# Sus scrofa SPART – Spartin

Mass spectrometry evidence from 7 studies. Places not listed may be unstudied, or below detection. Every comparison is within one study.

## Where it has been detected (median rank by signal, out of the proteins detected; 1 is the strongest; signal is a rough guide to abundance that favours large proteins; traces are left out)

pancreas	no. 3100 of 6500 (2 studies, 2800 to 3400)
heart left ventricle	no. 2400 of 3500 (1 study)
pancreatic ductal organoids	no. 4000 of 8300 (1 study)
lung	no. 3100 of 4600 (1 study)
liver	no. 3600 of 5600 (1 study)

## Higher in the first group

Duchenne muscular dystrophy model (DMD exon 52 deletion) vs wild type [skeletal muscle (tibialis cranialis) of 3.5-month-old pigs]: quantified only in DMD (n=3)